2,19-Dihydroxy-3-oxours-12-en-28-oic acid

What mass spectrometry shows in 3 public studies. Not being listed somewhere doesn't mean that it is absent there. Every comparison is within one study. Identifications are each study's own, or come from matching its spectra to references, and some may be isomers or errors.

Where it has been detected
  fruit (Eriobotrya japonica)  1 study
  fruit (Prunus armeniaca)  1 study

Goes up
  infested gallery phloem vs adjacent uninfested phloem, in phloem of green ash (Fraxinus pennsylvanica) trees infested by emerald ash borer, sampled in a natural forest: 18-fold (n=4)